**B0001.7 Movement protein, Caenorhabditis elegans**

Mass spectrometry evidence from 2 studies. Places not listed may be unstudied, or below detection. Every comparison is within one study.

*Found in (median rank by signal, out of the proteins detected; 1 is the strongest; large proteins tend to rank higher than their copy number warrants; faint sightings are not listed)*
young adult | #3700 of 5400 (1 study)

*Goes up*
cisplatin (300 ug/ml, 6 h) vs untreated [1-day-old adult Caenorhabditis elegans wild-type worms]: 1.4× (n=4)

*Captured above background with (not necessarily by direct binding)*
UV-crosslinked vs non-crosslinked oligo(dT) capture, vhl-1(ok161) mutant [oligo(dT) pull-downs from young adult vhl-1(ok161) mutant Caenorhabditis elegans worms]: 9× (n=2)